== Zebrafish embryo metabolites (positive-ion mode) after 20 µM Fasnall ==

Zebrafish embryos at 48 h post-fertilization were exposed for 6 h to 20 µM Fasnall or to vehicle (DMSO), then pooled and extracted in 80% methanol. Fasnall was described as a fatty acid synthase inhibitor, but this study proposes that it acts as an inhibitor of mitochondrial respiratory Complex I.

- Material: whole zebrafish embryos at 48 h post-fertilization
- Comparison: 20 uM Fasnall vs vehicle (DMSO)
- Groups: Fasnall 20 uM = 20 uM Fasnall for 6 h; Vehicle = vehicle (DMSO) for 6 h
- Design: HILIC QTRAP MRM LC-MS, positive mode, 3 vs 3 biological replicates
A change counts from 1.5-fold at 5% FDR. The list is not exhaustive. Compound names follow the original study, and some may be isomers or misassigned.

Of 117 compounds tested, none was higher and 1 lower in “Fasnall 20 uM” than in “Vehicle”.

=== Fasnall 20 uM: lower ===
molecule	fold	q
Butyrylcarnitine	1.6-fold	0.03

At this lower dose butyrylcarnitine falls modestly. It shows the same drop, more strongly, with the Complex I inhibitor rotenone.